Title: Mus musculus Ptpn7 Tyrosine-protein phosphatase non-receptor type 7

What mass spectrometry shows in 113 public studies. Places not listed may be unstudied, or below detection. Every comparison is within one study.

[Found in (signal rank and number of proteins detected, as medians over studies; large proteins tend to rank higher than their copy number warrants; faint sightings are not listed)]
- bone marrow inflammatory monocytes; #1100 of 6700 (1 study)
- blood progenitor cells; #1400 of 8300 (1 study)
- γδT17 cells; #1300 of 6100 (1 study)
- AML cells; #1200 of 5600 (1 study)
- induced regulatory T cells; #1000 of 3800 (1 study)
- Hoxb8-derived macrophages; #1200 of 5100 (2 studies, 1100 to 1400)
- thymus; #1500 of 7800 (3 studies, 1100 to 2100)
- CD4+ T cells; #1600 of 7100 (7 studies, 1400 to 2500)
- T cells; #1500 of 6100 (3 studies, 1400 to 1900)
- peritoneal mast cells; #1300 of 4700 (1 study)
- leukemia stem cells; #1600 of 6100 (2 studies, 1400 to 1800)
- J774A.1 cells; #1600 of 5900 (1 study)
- mast cells; #1700 of 6600 (1 study)
- BMA3.1A7 cells; #1600 of 5500 (1 study)
- Th2 cells; #1800 of 7200 (2 studies, 1700 to 1900)
- preMegE bone marrow progenitors; #1400 of 4200 (1 study)
- blood basophils; #1400 of 3700 (1 study)
- natural killer cells; #1600 of 4600 (2 studies, 1300 to 1900)
- Hoxb8 progenitor cells; #1600 of 4800 (1 study)
- bone marrow; #1900 of 6200 (3 studies, 1700 to 2000)
- lung neutrophils; #1500 of 4000 (2 studies, 1100 to 2000)
- preCFU-E bone marrow progenitors; #1600 of 4400 (1 study)
- naive CD4+ T cells; #1600 of 3800 (3 studies, 1500 to 1800)
- reticulocytes; #1300 of 2700 (1 study)
- cytotoxic T cells; #2200 of 6600 (5 studies, 1500 to 2300)
- Ba/F3 cells; #1900 of 4900 (3 studies, 1500 to 2200)
- Hoxb8-FL cells; #1400 of 2600 (1 study)
- activated CD4+ T cells; #1900 of 4600 (2 studies, 1800 to 2000)
- lineage-negative bone marrow cells; #1800 of 4000 (1 study)
- T-cell blasts; #1800 of 4100 (1 study)
- peritoneal macrophages; #2300 of 6800 (1 study)
- bone marrow neutrophils; #1800 of 4000 (3 studies, 1300 to 2000)
- spleen T cells; #1700 of 3300 (1 study)
- bone marrow-derived macrophages; #2300 of 6100 (9 studies, middle half 1800 to 2600)
- Hoxb8-derived neutrophils; #1900 of 3900 (1 study)
- MutuDC cells; #2400 of 6400 (1 study)
- CD8+ T cells; #2500 of 6700 (11 studies, middle half 2100 to 2700)
- activated splenocytes; #2200 of 5000 (1 study)
- hematopoietic progenitor cells; #2500 of 6600 (1 study)
- immortalized bone marrow-derived macrophages; #2200 of 4800 (4 studies, 2000 to 2400)
- preosteoclasts; #2400 of 5600 (1 study)
- bone marrow-derived dendritic cells; #1800 of 3200 (1 study)
- blood myeloid cells; #2500 of 6000 (1 study)
- RAW264.7 cells; #2400 of 5300 (3 studies, 1700 to 3600)
- femur; #2600 of 6200 (1 study)
- peritoneal exudate cells; #2300 of 4700 (1 study)
- bone marrow monocytes; #2200 of 4100 (1 study)
- forearm bone; #2700 of 6400 (1 study)
- pelvis; #2700 of 6100 (1 study)
- spinal cord macrophages; #3200 of 8400 (1 study)
- naive CD8+ T cells; #2700 of 4700 (2 studies, 2100 to 3200)
- BV-2 cells; #3400 of 7100 (2 studies, 2900 to 4000)
- B cells; #3400 of 6800 (2 studies, 3000 to 3800)
- bone marrow pro/pre-B cells; #2700 of 4200 (1 study)
- spleen; #3900 of 7500 (9 studies, middle half 3500 to 4400)
- lymph node T cells; #3800 of 7000 (1 study)
- calvaria; #3100 of 4600 (1 study)
- gonadal white adipocytes; #4000 of 7600 (1 study)
- Th17 cells; #3700 of 6000 (1 study)
- testis; #3600 of 5900 (1 study)
- marginal zone B cells; #3300 of 4900 (1 study)
- splenic marginal zone B cells; #3300 of 4900 (1 study)
- IMG microglial cells; #4300 of 7700 (2 studies, 4100 to 4500)
- N9 microglia; #3900 of 6300 (1 study)

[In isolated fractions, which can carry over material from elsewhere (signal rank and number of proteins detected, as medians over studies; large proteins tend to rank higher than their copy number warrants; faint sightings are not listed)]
- induced regulatory T cells, cell surface; #39 of 2400 (1 study)
- bone marrow neutrophils, neutrophil extracellular traps; #980 of 4600 (1 study)
- bone marrow, cytoplasm; #1300 of 7300 (1 study)

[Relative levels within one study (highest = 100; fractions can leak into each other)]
- thymus 100, spleen 36
- BV-2 cells 100, cultured microglia 5
- bone marrow 100, spleen 53, lung 22

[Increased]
- medium from Atg7 knockout adipocytes vs medium from wild type adipocytes, both on high-fat diet, in medium conditioned for 24 h by gonadal white adipose tissue adipocytes from high-fat-diet-fed mice: 1.7x (n=4)
- CDAHFD vs regular chow, in liver of mice: quantified only in CDAHFD (n=6)
- high-fat diet vs control diet, in visceral white adipose tissue of adult male C57BL/6 mice: quantified only in HFD (n=6)

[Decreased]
- LPS + IL-4 stimulation vs naive, in primary B cells from mouse lymph nodes, activated in culture: 2.1x (n=3)
- activated vs naive, in primary B cells from mouse lymph nodes: 2.6x (n=3)
- LPS and IL-4 (24 h) vs naive, in CD19+ B cells sorted from lymph nodes of adult C57BL/6 mice: 1.8x (n=3)
- TLR9 ligand added vs none, in wild-type B cells stimulated with anti-IgM and anti-CD40, in splenic CD23+ B cells from mice, purified and stimulated in vitro: 1.4x (n=4)
- TLR9 ligand added vs none, in Rock1 knockout B cells stimulated with anti-IgM and anti-CD40, in splenic CD23+ B cells from mice, purified and stimulated in vitro: 1.3x (n=4)
- anti-CD40 (40 h) vs naive, in B cells purified from lymph nodes of adult C57BL/6 mice: 1.7x (n=3)
- anti-CD40 + IL-4 (40 h) vs naive, in B cells purified from lymph nodes of adult C57BL/6 mice: 2.2x (n=3)
- anti-IgM (40 h) vs naive, in B cells purified from lymph nodes of adult C57BL/6 mice: 1.7x (n=3)
- anti-IgM + anti-CD40 (40 h) vs naive, in B cells purified from lymph nodes of adult C57BL/6 mice: 1.9x (n=3); this study has 2 more such comparisons
- CpG vs mock, in MutuDC dendritic cell line from mouse: 1.6x (n=3)

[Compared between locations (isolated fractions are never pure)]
- sorted mast cells vs total peritoneal exudate cells, in Mus musculus: 3.2x higher (n=6)
- exosomes vs parental cell lysate, in Mus musculus T-cell blasts: 2.2x lower (n=3)
- exosomes vs parental cell lysate, in Mus musculus T-cell blasts: 2.7x lower (n=3)
- thymus vs spleen, in Mus musculus: 2.5x higher (n=3)

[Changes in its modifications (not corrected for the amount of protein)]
- S143 phosphorylation (Q8BUM3): JAK2 V617F vs wild-type JAK2, both untreated, in mouse Ba/F3 pro-B cells expressing JAK2: 1.8x higher (n=4)
- S143 phosphorylation (Q8BUM3): MEK inhibitor vs DMSO, in mouse Ba/F3 pro-B cells expressing JAK2 V617F: 1.8x lower (n=4)
- S93 phosphorylation (Q8BUM3): JAK2 V617F vs wild-type JAK2, both untreated, in mouse Ba/F3 pro-B cells expressing JAK2: 2.6x lower (n=4)
- S93 phosphorylation (Q8BUM3): ruxolitinib and EPO vs EPO alone, wild-type JAK2, in mouse Ba/F3 pro-B cells expressing JAK2: 2.1x lower (n=4)
- S93 phosphorylation (Q8BUM3): Ybx1 shRNA knockdown vs non-targeting shRNA, in mouse Ba/F3 pro-B cells expressing JAK2 V617F: 2.7x lower (n=4)